# Nucleotides and cofactors in human MDA-MB-231 breast cancer cells held in suspension (HILIC LC-MS)

MDA-MB-231 triple-negative breast cancer cells were detached, resuspended in serum-free DMEM and held in suspension as unsheared controls for a fluid shear stress experiment. Snap-frozen pellets were analysed by HILIC LC-MS with a targeted library. The library covers nucleotides, deoxynucleotides, redox cofactors such as NAD+, NADH, NADP+ and glutathione, coenzyme A species and lipid peroxidation products.

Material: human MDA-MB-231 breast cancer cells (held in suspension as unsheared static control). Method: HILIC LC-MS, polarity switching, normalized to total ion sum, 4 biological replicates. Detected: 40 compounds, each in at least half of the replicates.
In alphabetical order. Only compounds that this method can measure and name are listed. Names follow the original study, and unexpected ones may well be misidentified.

4-Hydroxynonenal
Acetyl-CoA
Adenine
AMP
Arginine
ATP
cAMP
CDP
CMP
CoA
Creatine
CTP
dAMP
dATP
dCMP
dGDP
dGTP
dTTP
FAD
GDP
Glutathione
Glutathione disulfide
GMP
GTP
Guanine
Guanosine
Hypoxanthine
IDP
IMP
Inosine
Malondialdehyde
NAD+
NADH
NADP+
Thiamine monophosphate
UDP
UMP
Uridine
Xanthosine
XMP

The panel includes 4-hydroxynonenal and malondialdehyde, which are markers of lipid peroxidation.